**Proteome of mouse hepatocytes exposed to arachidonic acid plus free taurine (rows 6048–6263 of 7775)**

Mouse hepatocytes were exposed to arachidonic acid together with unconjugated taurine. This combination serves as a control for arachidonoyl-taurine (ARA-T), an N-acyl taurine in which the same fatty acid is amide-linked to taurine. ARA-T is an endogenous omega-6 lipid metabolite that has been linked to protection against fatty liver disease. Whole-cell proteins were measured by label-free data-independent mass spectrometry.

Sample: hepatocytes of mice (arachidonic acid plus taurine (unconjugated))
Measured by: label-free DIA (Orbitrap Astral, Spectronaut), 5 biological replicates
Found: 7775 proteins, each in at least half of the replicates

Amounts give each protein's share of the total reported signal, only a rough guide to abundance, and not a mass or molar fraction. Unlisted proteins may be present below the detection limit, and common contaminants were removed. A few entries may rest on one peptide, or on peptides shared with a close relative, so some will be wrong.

6048. Ncor2 (Nuclear receptor corepressor 2)	1.9 ppm
6049. Zfp36 (mRNA decay activator protein ZFP36)	1.9 ppm
6050. Yeats4 (YEATS domain-containing protein 4)	1.9 ppm
6051. Gimap1 (GTPase IMAP family member 1)	1.9 ppm
6052. Btaf1 (B-TFIID TATA-box binding protein associated factor 1)	1.9 ppm
6053. Tacc1 (Transforming acidic coiled-coil-containing protein 1)	1.9 ppm
6054. Khdc4 (KH homology domain-containing protein 4)	1.9 ppm
6055. Asap2 (Arf-GAP with SH3 domain, ANK repeat and PH domain-containing protein 2)	1.9 ppm
6056. Pla2g12a (Group XIIA secretory phospholipase A2)	1.9 ppm
6057. Atp2b2 (Plasma membrane calcium-transporting ATPase 2)	1.9 ppm
6058. Ccdc137 (Coiled-coil domain-containing protein 137)	1.9 ppm
6059. Mon1b (Vacuolar fusion protein MON1 homolog B)	1.9 ppm
6060. Dmxl2 (DmX-like protein 2)	1.9 ppm
6061. Tbxas1 (Thromboxane-A synthase)	1.9 ppm
6062. Tubgcp3 (Gamma-tubulin complex component 3)	1.9 ppm
6063. Znf655 (Zinc finger protein 655)	1.9 ppm
6064. Sec61a2 (Protein transport protein Sec61 subunit alpha isoform 2)	1.9 ppm
6065. Chpf2 (Hexosyltransferase)	1.9 ppm
6066. Ss18 (Protein SSXT)	1.9 ppm
6067. Avpr1a (Vasopressin V1a receptor)	1.9 ppm
6068. Entpd1 (Ectonucleoside triphosphate diphosphohydrolase 1)	1.9 ppm
6069. Nr2c2 (Nuclear receptor subfamily 2 group C member 2)	1.9 ppm
6070. Q3TQI7 (Splicing factor C9orf78 homolog)	1.8 ppm
6071. Ccl9 (C-C motif chemokine 9)	1.8 ppm
6072. Nup42 (Nucleoporin NUP42)	1.8 ppm
6073. Focad (Focadhesin)	1.8 ppm
6074. Pag1 (Phosphoprotein associated with glycosphingolipid-enriched microdomains 1)	1.8 ppm
6075. Bin3 (Bridging integrator 3)	1.8 ppm
6076. Hsd3b2 (3 beta-hydroxysteroid dehydrogenase/Delta 5-->4-isomerase type 2)	1.8 ppm
6077. Nsd3 (Histone-lysine N-methyltransferase NSD3)	1.8 ppm
6078. Nrm (Nurim)	1.8 ppm
6079. Lrrc8c (Volume-regulated anion channel subunit LRRC8C)	1.8 ppm
6080. Gbp6 (Guanylate-binding protein 6)	1.8 ppm, found in 3 of 5
6081. Ypel5 (Protein yippee-like 5)	1.8 ppm
6082. Dda1 (DET1- and DDB1-associated protein 1)	1.8 ppm
6083. F8a1 (40-kDa huntingtin-associated protein)	1.8 ppm
6084. Chd1 (Chromodomain-helicase-DNA-binding protein 1)	1.8 ppm
6085. Mctp2 (Multiple C2 and transmembrane domain-containing protein 2)	1.8 ppm
6086. Snip1 (Smad nuclear-interacting protein 1)	1.8 ppm
6087. Ahnak2 (AHNAK nucleoprotein 2)	1.8 ppm
6088. Gpr39 (G-protein coupled receptor 39)	1.8 ppm
6089. Med19 (Mediator of RNA polymerase II transcription subunit 19)	1.8 ppm
6090. Rnf39 (Ring finger protein 39)	1.8 ppm
6091. Gucy1b1 (Guanylate cyclase soluble subunit beta-1)	1.8 ppm
6092. Rwdd4 (RWD domain-containing protein 4)	1.8 ppm
6093. Hypk (Huntingtin-interacting protein K)	1.8 ppm
6094. Q9DAY5 (UPF0669 protein C6orf120 homolog)	1.8 ppm
6095. Tsr2 (Pre-rRNA-processing protein TSR2 homolog)	1.8 ppm
6096. Mmd2 (Monocyte to macrophage differentiation factor 2)	1.8 ppm
6097. Msh6 (DNA mismatch repair protein Msh6)	1.8 ppm
6098. Irf2bpl (Probable E3 ubiquitin-protein ligase IRF2BPL)	1.8 ppm
6099. Alg13 (UDP-N-acetylglucosamine transferase subunit ALG13)	1.8 ppm
6100. Nde1 (Nuclear distribution protein nudE homolog 1)	1.8 ppm
6101. Rab8b (Ras-related protein Rab-8B)	1.8 ppm
6102. Cldn12 (Claudin-12)	1.8 ppm
6103. Cep85 (Centrosomal protein of 85 kDa)	1.8 ppm
6104. Galnt7 (N-acetylgalactosaminyltransferase 7)	1.8 ppm
6105. Ube2q1 (Ubiquitin-conjugating enzyme E2 Q1)	1.8 ppm
6106. Ptk2b (Protein-tyrosine kinase 2-beta)	1.8 ppm
6107. Nubp1 (Cytosolic Fe-S cluster assembly factor NUBP1)	1.8 ppm
6108. Cgrrf1 (Cell growth regulator with RING finger domain protein 1)	1.8 ppm
6109. Zfyve21 (Zinc finger FYVE domain-containing protein 21)	1.8 ppm
6110. Rps6kc1 (Ribosomal protein S6 kinase delta-1)	1.8 ppm
6111. Papola (Poly(A) polymerase alpha)	1.8 ppm
6112. Pygo2 (Pygopus 2)	1.8 ppm
6113. Crybb3 (Beta-crystallin B3)	1.8 ppm
6114. Tsen54 (tRNA-splicing endonuclease subunit Sen54)	1.8 ppm
6115. Caskin2 (Caskin-2)	1.8 ppm
6116. Ric8a (Chaperone Ric-8A)	1.8 ppm
6117. Cnst (Consortin)	1.8 ppm
6118. Celf2 (CUGBP Elav-like family member 2)	1.8 ppm
6119. Rif1 (Telomere-associated protein RIF1)	1.8 ppm
6120. Pja1 (E3 ubiquitin-protein ligase Praja-1)	1.8 ppm
6121. Cd93 (Complement component C1q receptor)	1.8 ppm
6122. Tfcp2 (Alpha-globin transcription factor CP2)	1.8 ppm
6123. Fbxo4 (F-box only protein 4)	1.8 ppm
6124. Tusc2 (Tumor suppressor candidate 2)	1.8 ppm
6125. Ggt6 (Glutathione hydrolase 6)	1.8 ppm
6126. Rngtt (mRNA-capping enzyme)	1.8 ppm
6127. Uprt (Uracil phosphoribosyltransferase homolog)	1.8 ppm
6128. Cdkn1a (Cyclin-dependent kinase inhibitor 1)	1.8 ppm
6129. Acsm2 (Acyl-coenzyme A synthetase ACSM2, mitochondrial)	1.8 ppm
6130. Ablim2 (Actin-binding LIM protein 2)	1.8 ppm
6131. Tspan7 (Tetraspanin-7)	1.8 ppm
6132. Zyg11b (Protein zyg-11 homolog B)	1.8 ppm
6133. Znf330 (Zinc finger protein 330)	1.8 ppm
6134. Fig4 (Polyphosphoinositide phosphatase)	1.8 ppm
6135. Tubgcp4 (Gamma-tubulin complex component 4)	1.8 ppm
6136. Rcbtb2 (RCC1 and BTB domain-containing protein 2)	1.8 ppm
6137. Sh3pxd2a (SH3 and PX domain-containing protein 2A)	1.8 ppm
6138. Cep170 (Centrosomal protein of 170 kDa)	1.8 ppm
6139. Rnf123 (E3 ubiquitin-protein ligase RNF123)	1.8 ppm
6140. Znf48 (Zinc finger protein 48)	1.8 ppm
6141. Phf11 (PHD finger protein 11)	1.8 ppm
6142. Naa40 (N-alpha-acetyltransferase 40)	1.8 ppm
6143. Nfya (Nuclear transcription factor Y subunit alpha)	1.7 ppm
6144. Klhl9 (Kelch-like protein 9)	1.7 ppm
6145. Anapc1 (Anaphase-promoting complex subunit 1)	1.7 ppm
6146. Ubxn6 (UBX domain-containing protein 6)	1.7 ppm
6147. Cdip1 (Cell death-inducing p53-target protein 1)	1.7 ppm
6148. Znf771 (Zinc finger protein 771)	1.7 ppm
6149. Baz2a (Bromodomain adjacent to zinc finger domain protein 2A)	1.7 ppm
6150. Iqsec2 (IQ motif and SEC7 domain-containing protein 2)	1.7 ppm
6151. Borcs7 (BLOC-1-related complex subunit 7)	1.7 ppm
6152. Rragb (Ras-related GTP-binding protein B)	1.7 ppm
6153. Cdk4 (Cyclin-dependent kinase 4)	1.7 ppm
6154. Clock (Circadian locomoter output cycles protein kaput)	1.7 ppm
6155. Fnta (Protein farnesyltransferase/geranylgeranyltransferase type-1 subunit alpha)	1.7 ppm
6156. Arid2 (AT-rich interactive domain-containing protein 2)	1.7 ppm
6157. Nsun5 (28S rRNA (cytosine-C(5))-methyltransferase)	1.7 ppm
6158. Lrch3 (DISP complex protein LRCH3)	1.7 ppm
6159. Plin5 (Perilipin-5)	1.7 ppm
6160. Kansl3 (KAT8 regulatory NSL complex subunit 3)	1.7 ppm
6161. Ginm1 (Glycoprotein integral membrane protein 1)	1.7 ppm
6162. Sh3d19 (SH3 domain-containing protein 19)	1.7 ppm
6163. Bri3 (Membrane protein BRI3)	1.7 ppm
6164. Tppp (Tubulin polymerization-promoting protein)	1.7 ppm
6165. Kdm1b (Lysine-specific histone demethylase 1B)	1.7 ppm
6166. Pde4dip (Myomegalin)	1.7 ppm
6167. Map4k5 (Mitogen-activated protein kinase kinase kinase kinase 5)	1.7 ppm
6168. Gypc (Glycophorin-C)	1.7 ppm
6169. Taf12 (Transcription initiation factor TFIID subunit 12)	1.7 ppm
6170. Fuom (Fucose mutarotase)	1.7 ppm
6171. Tsnax (Translin-associated protein X)	1.7 ppm
6172. Mapkap1 (Target of rapamycin complex 2 subunit MAPKAP1)	1.7 ppm
6173. Mical3 ([F-actin]-monooxygenase MICAL3)	1.7 ppm
6174. Mcoln1 (Mucolipin-1)	1.7 ppm
6175. Taf6l (TAF6-like RNA polymerase II p300/CBP-associated factor-associated factor 65 kDa subunit 6L)	1.7 ppm
6176. Sft2d2 (Vesicle transport protein SFT2B)	1.7 ppm
6177. Med28 (Mediator of RNA polymerase II transcription subunit 28)	1.7 ppm
6178. Rreb1 (Ras-responsive element-binding protein 1)	1.7 ppm
6179. Specc1l (Cytospin-A)	1.7 ppm
6180. Dennd6a (Protein DENND6A)	1.7 ppm
6181. Tbrg1 (Transforming growth factor beta regulator 1)	1.7 ppm
6182. Hcar2 (Hydroxycarboxylic acid receptor 2)	1.7 ppm
6183. Ilkap (Integrin-linked kinase-associated serine/threonine phosphatase 2C)	1.7 ppm
6184. Bag1 (BAG family molecular chaperone regulator 1)	1.7 ppm
6185. Sgf29 (SAGA-associated factor 29)	1.7 ppm
6186. Ddhd1 (Phospholipase DDHD1)	1.7 ppm
6187. Ctps1 (CTP synthase 1)	1.7 ppm
6188. Tbcd (Tubulin-specific chaperone D)	1.7 ppm
6189. Naa30 (N-alpha-acetyltransferase 30)	1.7 ppm
6190. Nktr (NK-tumor recognition protein)	1.7 ppm
6191. Snx13 (Sorting nexin-13)	1.7 ppm
6192. Aspa (Aspartoacylase)	1.7 ppm
6193. Topors (E3 ubiquitin-protein ligase Topors)	1.7 ppm
6194. Ammecr1l (AMMECR1-like protein)	1.7 ppm
6195. Ubb/Ubc (Polyubiquitin-B)	1.7 ppm
6196. Cetn3 (Centrin-3)	1.7 ppm
6197. Cab39l (Calcium-binding protein 39-like)	1.7 ppm
6198. P3h1 (Prolyl 3-hydroxylase 1)	1.7 ppm
6199. Ube2h (Ubiquitin-conjugating enzyme E2 H)	1.7 ppm
6200. Ppic (Peptidyl-prolyl cis-trans isomerase C)	1.7 ppm
6201. Tmem120b (Transmembrane protein 120B)	1.7 ppm
6202. Tada2b (Transcriptional adapter)	1.7 ppm
6203. Tgfbrap1 (Transforming growth factor-beta receptor-associated protein 1)	1.7 ppm
6204. Ppp6r2 (Serine/threonine-protein phosphatase 6 regulatory subunit 2)	1.7 ppm
6205. Rsl24d1 (Probable ribosome biogenesis protein RLP24)	1.7 ppm
6206. Samd9l (Sterile alpha motif domain-containing protein 9-like)	1.7 ppm
6207. Rbsn (Rabenosyn-5)	1.7 ppm
6208. Orai1 (Calcium release-activated calcium channel protein 1)	1.7 ppm
6209. Abitram (Protein Abitram)	1.7 ppm
6210. Stxbp6 (Syntaxin-binding protein 6)	1.6 ppm
6211. Alkbh6 (Probable RNA/DNA demethylase ALKBH6)	1.6 ppm
6212. Bhmt2 (S-methylmethionine--homocysteine S-methyltransferase BHMT2)	1.6 ppm
6213. Eml3 (Echinoderm microtubule-associated protein-like 3)	1.6 ppm
6214. 4930480E11Rik (RIKEN cDNA 4930480E11 gene)	1.6 ppm
6215. Med13 (Mediator of RNA polymerase II transcription subunit 13)	1.6 ppm
6216. Vps33b (Vacuolar protein sorting-associated protein 33B)	1.6 ppm
6217. Zfp947 (Predicted gene, EG210853)	1.6 ppm
6218. Ago3 (Protein argonaute-3)	1.6 ppm
6219. Nol4 (Nucleolar protein 4)	1.6 ppm
6220. Pigl (N-acetylglucosaminyl-phosphatidylinositol de-N-acetylase)	1.6 ppm
6221. Rnf121 (E3 ubiquitin ligase Rnf121)	1.6 ppm
6222. Calhm6 (Calcium homeostasis modulator protein 6)	1.6 ppm
6223. Nom1 (Nucleolar MIF4G domain-containing protein 1)	1.6 ppm
6224. Synrg (Synergin gamma)	1.6 ppm
6225. Med31 (Mediator of RNA polymerase II transcription subunit 31)	1.6 ppm
6226. Lxn (Latexin)	1.6 ppm
6227. Pus10 (tRNA pseudouridine synthase Pus10)	1.6 ppm
6228. Rnf125 (E3 ubiquitin-protein ligase RNF125)	1.6 ppm
6229. Aif1 (Allograft inflammatory factor 1)	1.6 ppm
6230. Phykpl (5-phosphohydroxy-L-lysine phospho-lyase)	1.6 ppm
6231. Rrp8 (Ribosomal RNA-processing protein 8)	1.6 ppm
6232. Kctd12b (Potassium channel tetramerisation domain containing 12b)	1.6 ppm
6233. Sox9 (Transcription factor SOX-9)	1.6 ppm
6234. Pcsk9 (Proprotein convertase subtilisin/kexin type 9)	1.6 ppm
6235. Mpzl2 (Myelin protein zero-like protein 2)	1.6 ppm
6236. Prkce (Protein kinase C epsilon type)	1.6 ppm
6237. Dapk3 (Death-associated protein kinase 3)	1.6 ppm
6238. Nemp1 (Nuclear envelope integral membrane protein 1)	1.6 ppm
6239. Lysmd3 (LysM and putative peptidoglycan-binding domain-containing protein 3)	1.6 ppm
6240. Setd1a (Histone-lysine N-methyltransferase SETD1A)	1.6 ppm
6241. Lzts3 (Leucine zipper putative tumor suppressor 3)	1.6 ppm
6242. Hck (Tyrosine-protein kinase HCK)	1.6 ppm
6243. Fam241a (Uncharacterized protein FAM241A)	1.6 ppm
6244. Mideas (Mitotic deacetylase associated SANT domain protein)	1.6 ppm
6245. Cst3 (Cystatin-C)	1.6 ppm
6246. Fcn1 (Ficolin-1)	1.6 ppm
6247. Ranbp9 (Ran-binding protein 9)	1.6 ppm
6248. Nkiras2 (NF-kappa-B inhibitor-interacting Ras-like protein 2)	1.6 ppm
6249. Slc16a6 (Monocarboxylate transporter 7)	1.6 ppm
6250. Abhd17a (Alpha/beta hydrolase domain-containing protein 17A)	1.6 ppm
6251. Plcl2 (Inactive phospholipase C-like protein 2)	1.6 ppm
6252. Lratd2 (LRAT domain containing 1)	1.6 ppm
6253. Aamdc (Mth938 domain-containing protein)	1.6 ppm
6254. Tmem161b (Transmembrane protein 161B)	1.6 ppm
6255. Trappc10 (Trafficking protein particle complex subunit 10)	1.6 ppm
6256. Ythdf1 (YTH domain-containing family protein 1)	1.6 ppm
6257. Ovca2 (Esterase OVCA2)	1.6 ppm
6258. Cnot4 (CCR4-NOT transcription complex subunit 4)	1.6 ppm
6259. Ly6g2 (Lymphocyte antigen 6 family member G2)	1.6 ppm
6260. Pus7l (Pseudouridylate synthase PUS7L)	1.6 ppm
6261. Mst1 (Hepatocyte growth factor-like protein)	1.6 ppm
6262. Dnaaf5 (Dynein axonemal assembly factor 5)	1.6 ppm
6263. Herc2 (E3 ubiquitin-protein ligase HERC2)	1.6 ppm